Small molecules in nearshore seawater dissolved organic matter off Aruba

Seawater was collected at nearshore sites off Aruba in the southern Caribbean. Its dissolved organic matter, the pool of organic compounds that pass through a filter, was analyzed by reverse-phase liquid chromatography with tandem mass spectrometry. Compounds were named by matching their fragment spectra to reference libraries, so each name is a putative identification.

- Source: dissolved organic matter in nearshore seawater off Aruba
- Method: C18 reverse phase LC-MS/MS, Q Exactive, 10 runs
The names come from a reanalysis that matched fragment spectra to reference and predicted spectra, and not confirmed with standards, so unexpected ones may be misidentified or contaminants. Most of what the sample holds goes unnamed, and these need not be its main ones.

- Loliolide  found in 10 of 10 runs
- Dihydroactinidiolide  found in 6 of 10 runs
- N6-Succinyladenosine  found in 5 of 10 runs
- Phenylacetylglutamine  found in 4 of 10 runs
- Lumichrome  found in 3 of 10 runs
- Kainic acid  found in 2 of 10 runs
- Pantothenic acid  found in 2 of 10 runs

Loliolide and dihydroactinidiolide are breakdown products of carotenoid pigments and commonly point to algal sources, and lumichrome is a photodegradation product of riboflavin. Kainic acid is made by certain red algae. Phenylacetylglutamine, a urinary metabolite typical of humans, would fit inputs from people at the coast, though library matches for small molecules can be ambiguous.